**Trypanosoma brucei protein phosphatase 2C, putative (Tb927.6.1800)**

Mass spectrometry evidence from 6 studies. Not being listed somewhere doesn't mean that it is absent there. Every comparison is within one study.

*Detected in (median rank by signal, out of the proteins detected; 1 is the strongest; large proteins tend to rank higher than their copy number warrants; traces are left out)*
- bloodstream form  rank 350 of 3900 (1 study)
- cultured cells  rank 780 of 3700 (4 studies, 360 to 2300)

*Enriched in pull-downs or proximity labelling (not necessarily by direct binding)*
- streptavidin pull-downs of biotinylated proteins from Trypanosoma brucei bloodstream-form cells; PABP1-TurboID pull-down vs untagged wild-type control: quantified only in PABP1 bait (n=3)